# HOS1, E3 ubiquitin-protein ligase HOS1 in Arabidopsis thaliana

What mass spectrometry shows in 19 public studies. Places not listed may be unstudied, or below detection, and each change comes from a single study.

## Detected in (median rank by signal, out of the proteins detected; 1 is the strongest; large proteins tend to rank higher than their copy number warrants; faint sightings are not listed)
- leaf | #1800 of 3800 (2 studies, 1200 to 2500)
- root | #3100 of 7600 (3 studies, 2400 to 4700)
- cell suspension culture | #2500 of 4800 (1 study)
- mature pollen | #2400 of 3700 (1 study)
- seedling | #3100 of 5400 (4 studies, 2000 to 3700)
- seed | #4100 of 7800 (1 study)
- whole plant | #7000 of 10000 (1 study)

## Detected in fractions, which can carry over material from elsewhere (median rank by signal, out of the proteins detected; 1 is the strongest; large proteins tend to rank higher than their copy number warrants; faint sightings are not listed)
- leaf nuclei, nuclear extract | #140 of 1600 (1 study)
- inflorescence, nuclei-enriched extract | #610 of 3200 (1 study)

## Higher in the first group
- leaves of 28-day-old Arabidopsis thaliana plants | pNHP1 line vs wild type | 2.7-fold (n=3)
- leaves of 28-day-old Arabidopsis thaliana plants | pNHP2 line vs wild type | 2.9-fold (n=3)

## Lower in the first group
- seeds of Arabidopsis thaliana accession Cvi-0 vs seeds of Arabidopsis thaliana accession Col-0 | Cvi-0 vs Col-0, imbibed seeds, monosomal fraction | 2.3-fold (n=3)
- Arabidopsis thaliana plants | nitrogen starvation vs control with nitrogen, in atg5 knockout | quantified only in atg5 control (n=4)

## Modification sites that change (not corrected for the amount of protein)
- T901 and/or T909 phosphorylation (Q84JU6): Arabidopsis thaliana suspension cell cultures | phosphite vs phosphate-starved | 4.5-fold lower (n=3)